akt1 (non-specific serine/threonine protein kinase), Danio rerio

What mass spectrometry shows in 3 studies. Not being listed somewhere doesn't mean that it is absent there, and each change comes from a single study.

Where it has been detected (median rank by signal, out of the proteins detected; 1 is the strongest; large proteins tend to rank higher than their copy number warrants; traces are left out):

- PAC2 cells  #2100 of 6400 (1 study)
- liver  #2500 of 5200 (1 study)
- embryo  #3200 of 7700 (1 study)

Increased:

- zebrafish PAC2 embryonic cell line cultured cells; day 28 (late stationary phase) vs day 4 (early exponential phase): 1.9× (n=3)
- zebrafish PAC2 embryonic cell line cultured cells; day 18 (early stationary phase) vs day 7 (mid-exponential phase): 2× (n=3)